== Arabidopsis thaliana CRK17 Cysteine-rich receptor-like protein kinase 17 ==

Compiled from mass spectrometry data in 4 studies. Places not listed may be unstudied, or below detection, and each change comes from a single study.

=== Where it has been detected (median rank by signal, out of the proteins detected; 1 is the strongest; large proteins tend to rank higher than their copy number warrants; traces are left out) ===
leaf epidermis; #1500 of 3700 (1 study)
leaf epidermis (Arabidopsis thaliana with Fusarium graminearum); #1600 of 3600 (1 study)
whole plant; #6400 of 10000 (1 study)

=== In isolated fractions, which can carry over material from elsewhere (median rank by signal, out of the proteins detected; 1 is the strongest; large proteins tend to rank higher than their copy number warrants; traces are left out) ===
root, plasma membrane; #1300 of 4800 (1 study)

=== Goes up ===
seedlings of Arabidopsis thaliana Col-0 | 150 mM NaCl for 2 days vs untreated, in Col-0 | 2.2-fold (n=3)
seedlings of Arabidopsis thaliana bes1-D mutant | 150 mM NaCl for 2 days vs untreated, in bes1-D | 3.9-fold (n=3)